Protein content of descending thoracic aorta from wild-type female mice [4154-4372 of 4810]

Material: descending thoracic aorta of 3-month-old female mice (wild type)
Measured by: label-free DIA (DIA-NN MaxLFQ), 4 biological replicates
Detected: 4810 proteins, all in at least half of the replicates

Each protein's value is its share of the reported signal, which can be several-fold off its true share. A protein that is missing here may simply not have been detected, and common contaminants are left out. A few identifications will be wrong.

rank	gene name	accession	abundance (ppm)	detected in
4154	Washc1	Q8VDD8	9.7	4/4
4155	Timp2	P25785	9.6	4/4
4156	Commd6	Q3V4B5	9.6	4/4
4157	Aga	Q64191	9.6	4/4
4158	Ldlr	P35951	9.6	4/4
4159	Sike1	Q9CPR7	9.6	4/4
4160	Stim2	P83093	9.6	4/4
4161	Arhgap35	Q91YM2	9.6	4/4
4162	Trim12a	Q99PQ1	9.6	3/4
4163	Dusp28	Q8BTR5	9.6	3/4
4164	Gmpr	Q9DCZ1	9.6	3/4
4165	Notch2	O35516	9.6	4/4
4166	Ccdc9b	A3KGF9	9.6	4/4
4167	Bet1	O35623	9.6	2/4
4168	Larp4	Q8BWW4	9.6	3/4
4169	Vezf1	Q5SXC4	9.6	4/4
4170	Nck2	O55033	9.6	4/4
4171	Ptpmt1	Q66GT5	9.6	4/4
4172	Aamp	J3QN89	9.5	4/4
4173	Exosc7	Q9D0M0	9.5	3/4
4174	Xpnpep3	B7ZMP1	9.5	4/4
4175	Zfyve19	Q9DAZ9	9.5	4/4
4176	Igkv12-41	P01635	9.5	3/4
4177	Ankrd35	E9Q9D8	9.4	2/4
4178	Vps33a	Q9D2N9	9.4	4/4
4179	Tpcn1	Q9EQJ0	9.4	4/4
4180	Sipa1	P46062	9.4	4/4
4181	Ankrd44	B2RXR6	9.4	4/4
4182	Dtx3l	Q3UIR3	9.4	4/4
4183	Micu1	Q8VCX5	9.4	3/4
4184	Casp1	P29452	9.4	3/4
4185	Zeb2	Q9R0G7	9.4	4/4
4186	Stn1	Q8K2X3	9.4	4/4
4187	Bltp3b	A2RSJ4	9.4	4/4
4188	Ap1s1	P61967	9.3	4/4
4189	Mrps11	Q9DCA2	9.3	4/4
4190	Shc1	P98083	9.3	3/4
4191	Rbbp5	Q8BX09	9.3	4/4
4192	B4galt1	P15535	9.3	4/4
4193	Uqcc2	Q9CQY6	9.3	3/4
4194	Phyh	O35386	9.3	4/4
4195	Mtif2	Q91YJ5	9.3	3/4
4196	Alpl	P09242	9.3	4/4
4197	Edem3	Q2HXL6	9.3	4/4
4198	Bcl9l	Q67FY2	9.3	4/4
4199	Rasa1	E9PYG6	9.3	4/4
4200	Arhgef10l	A2AWP8	9.3	4/4
4201	D3Ertd751e	Q8BGN2	9.3	4/4
4202	Inpp5k	Q8C5L6	9.2	4/4
4203	Tp53bp1	P70399	9.2	4/4
4204	Mcmbp	Q8R3C0	9.2	3/4
4205	Hacl1	Q9QXE0	9.2	4/4
4206	Dhrs3	O88876	9.2	4/4
4207	Pbx1	P41778	9.1	4/4
4208	Peak1	Q69Z38	9.1	4/4
4209	Manbal	Q9D8X0	9.1	4/4
4210	Akt1s1	Q9D1F4	9.1	4/4
4211	Timmdc1	Q8BUY5	9.1	4/4
4212	Slc35b2	Q91ZN5	9.1	3/4
4213	Wdr11	Q8K1X1	9.1	4/4
4214	Elmod2	Q8BGF6	9.1	4/4
4215	Mospd2	Q9CWP6	9.1	4/4
4216	Fap	P97321	9.1	4/4
4217	Tstd3	Q9D0B5	9.1	3/4
4218	Tbxas1	P36423	9	4/4
4219	Mafk	Q61827	9	4/4
4220	Braf	P28028	9	4/4
4221	Nxf1	Q99JX7	9	4/4
4222	Plekha1	Q8BUL6	9	4/4
4223	Pitpnm2	Q6ZPQ6	9	4/4
4224	Znf830	Q8R1N0	8.9	4/4
4225	Vps33b	P59016	8.9	4/4
4226	Ubac1	Q8VDI7	8.9	4/4
4227	Nup37	Q9CWU9	8.9	4/4
4228	Cdh11	P55288	8.9	4/4
4229	Gpc3	Q8CFZ4	8.9	3/4
4230	Smpd4	Q6ZPR5	8.9	4/4
4231	Rpa1	Q8VEE4	8.9	4/4
4232	Gas1	Q01721	8.8	4/4
4233	Serinc1	Q9QZI8	8.8	4/4
4234	Creg1	O88668	8.8	4/4
4235	Oga	Q9EQQ9	8.8	3/4
4236	Trafd1	Q3UDK1	8.8	4/4
4237	Arid1b	E9Q4N7	8.8	4/4
4238	Aldh16a1	Q571I9	8.8	4/4
4239	Crispld2	Q8BZQ2	8.8	4/4
4240	Plek	Q9JHK5	8.7	3/4
4241	Ripk1	Q60855	8.7	4/4
4242	Tulp3	O88413	8.7	3/4
4243	Flrt2	Q8BLU0	8.7	3/4
4244	Scyl2	Q8CFE4	8.7	4/4
4245	Spryd4	Q91WK1	8.7	4/4
4246	Toe1	Q9D2E2	8.7	4/4
4247	Jagn1	Q5XKN4	8.7	4/4
4248	Cers5	Q9D6K9	8.7	4/4
4249	Uprt	B1AVZ0	8.6	3/4
4250	Slc4a1ap	E9PX68	8.6	4/4
4251	Nub1	P54729	8.6	4/4
4252	Vnn1	Q9Z0K8	8.6	4/4
4253	Casp6	O08738	8.6	4/4
4254	Ipo11	Q8K2V6	8.6	4/4
4255	Tbc1d5	Q80XQ2	8.6	4/4
4256	Dnaja4	Q9JMC3	8.6	4/4
4257	Tlk2/Tlk1	O55047	8.5	4/4
4258	Hspa1l	P16627	8.5	4/4
4259	Rhd	Q8CF94	8.5	3/4
4260	P2rx4	Q9JJX6	8.5	4/4
4261	Glt8d1	Q6NSU3	8.5	3/4
4262	Rptor	Q8K4Q0	8.5	3/4
4263	Eif2b2	Q99LD9	8.5	4/4
4264	Nelfb	Q8C4Y3	8.5	4/4
4265	Mrpl21	Q9D1N9	8.4	2/4
4266	Alg2	Q9DBE8	8.4	4/4
4267	Slc30a9	Q5IRJ6	8.4	3/4
4268	Itsn2	Q9Z0R6	8.4	4/4
4269	Alkbh3	Q8K1E6	8.4	3/4
4270	Atg5	Q99J83	8.4	3/4
4271	Ube4a	E9Q735	8.4	4/4
4272	Cdk4	P30285	8.4	4/4
4273	Pdzd8	B9EJ80	8.4	3/4
4274	Cux1	P53564	8.3	4/4
4275	Zc3hc1	Q80YV2	8.3	4/4
4276	Cd300lg	Q1ERP8	8.3	4/4
4277	Znfx1	Q8R151	8.3	4/4
4278	Sin3a	Q60520	8.3	4/4
4279	Nhlrc3	Q8CCH2	8.3	4/4
4280	Filip1	Q9CS72	8.2	4/4
4281	Necap1	Q9CR95	8.2	2/4
4282	Fzd7	Q61090	8.2	4/4
4283	Pafah1b3	Q61205	8.2	4/4
4284	Tsc22d2	E9Q7M2	8.2	4/4
4285	Adck1	Q9D0L4	8.2	4/4
4286	Crocc	Q8CJ40	8.2	4/4
4287	Hccs	P53702	8.2	4/4
4288	Med25	Q8VCB2	8.2	4/4
4289	Ankrd17	Q99NH0	8.1	3/4
4290	Stard10	Q9JMD3	8.1	4/4
4291	Rac2	Q05144	8.1	2/4
4292	Nedd4l	Q8CFI0	8.1	3/4
4293	Trim56	Q80VI1	8.1	4/4
4294	Cbfb	Q08024	8.1	4/4
4295	Hemk2	Q6SKR2	8.1	4/4
4296	Lrrc8a	Q80WG5	8.1	4/4
4297	Pigt	Q8BXQ2	8.1	4/4
4298	Qtrt1	Q9JMA2	8.1	4/4
4299	Ankhd1	E9PUR0	8	3/4
4300	Kctd17	E0CYQ0	8	4/4
4301	Rabep1	O35551	8	4/4
4302	Eif4e3	Q9DBB5	8	4/4
4303	Fgfr1op2	Q9CRA9	8	4/4
4304	Arfip2	Q8K221	7.9	4/4
4305	Tmem214	Q8BM55	7.9	3/4
4306	Vti1a	O89116	7.9	4/4
4307	Bnip2	O54940	7.9	4/4
4308	Abhd6	Q8R2Y0	7.9	4/4
4309	Arid5a	Q3U108	7.9	4/4
4310	Itch	Q8C863	7.9	4/4
4311	Mrpl23	O35972	7.9	3/4
4312	Upf2	A2AT37	7.8	4/4
4313	Zfand2b	Q91X58	7.8	4/4
4314	Eif2b1	Q99LC8	7.8	4/4
4315	Negr1	Q80Z24	7.8	3/4
4316	Slc25a23	Q6GQS1	7.8	4/4
4317	Gid8	Q9D7M1	7.8	3/4
4318	Brd3	Q8K2F0	7.8	4/4
4319	Znf638	Q61464	7.8	4/4
4320	Lonp2	Q9DBN5	7.7	4/4
4321	Calhm5	Q8R100	7.7	4/4
4322	Cutc	Q9D8X1	7.7	3/4
4323	Syvn1	Q9DBY1	7.7	2/4
4324	Sestd1	Q80UK0	7.7	4/4
4325	Wtip	Q7TQJ8	7.7	4/4
4326	Dhx30	Q99PU8	7.7	4/4
4327	Mrpl40	Q9Z2Q5	7.7	4/4
4328	5730455P16Rik	J3KMQ6	7.7	4/4
4329	Gtpbp3	Q923K4	7.7	4/4
4330	Tkfc	Q8VC30	7.6	3/4
4331	Mfsd6	Q8CBH5	7.6	3/4
4332	Bmp1	P98063	7.6	4/4
4333	Ift22	Q9DAI2	7.6	3/4
4334	Mtss1	Q8R1S4	7.6	4/4
4335	Dvl2	Q60838	7.6	4/4
4336	Trip12	G5E870	7.6	4/4
4337	Cdk11b	P24788	7.6	4/4
4338	Gtpbp4	Q99ME9	7.6	3/4
4339	Fmnl2	A2APV2	7.6	3/4
4340	Ddx50	Q99MJ9	7.6	4/4
4341	Emilin2	Q8K482	7.6	4/4
4342	Q9CRC3	Q9CRC3	7.5	4/4
4343	Camkk2	Q8C078	7.5	3/4
4344	Hdac5	Q9Z2V6	7.5	3/4
4345	Prxl2b	Q9DB60	7.5	4/4
4346	Qpct	Q9CYK2	7.5	4/4
4347	Mrps34	Q9JIK9	7.5	4/4
4348	Alg11	Q3TZM9	7.5	4/4
4349	Mpdz	Q8VBX6	7.5	4/4
4350	Elp5	Q99L85	7.5	4/4
4351	Arid1a	A2BH40	7.4	4/4
4352	Pnp2	Q9D8C9	7.4	3/4
4353	Unc93b1	Q8VCW4	7.4	2/4
4354	Ankle2	Q6P1H6	7.4	4/4
4355	Cps1	Q8C196	7.4	2/4
4356	Tssc4	Q9JHE7	7.4	4/4
4357	Aven	Q9D9K3	7.4	3/4
4358	Chmp4c	Q9D7F7	7.4	4/4
4359	Mrpl4	Q9DCU6	7.4	2/4
4360	Gpihbp1	Q9D1N2	7.3	3/4
4361	Adnp	Q9Z103	7.3	4/4
4362	Golph3	Q9CRA5	7.3	4/4
4363	Col4a6	B1AVK5	7.3	3/4
4364	Crnkl1	P63154	7.3	3/4
4365	Tle5	P63002	7.3	4/4
4366	Parp4	E9PYK3	7.3	4/4
4367	Cog2	Q921L5	7.3	3/4
4368	Clptm1l	Q8BXA5	7.2	3/4
4369	Eif2ak2	Q03963	7.2	2/4
4370	Gcsh	Q91WK5	7.2	3/4
4371	Cgref1	Q8R1U2	7.2	4/4
4372	Dbr1	Q923B1	7.2	2/4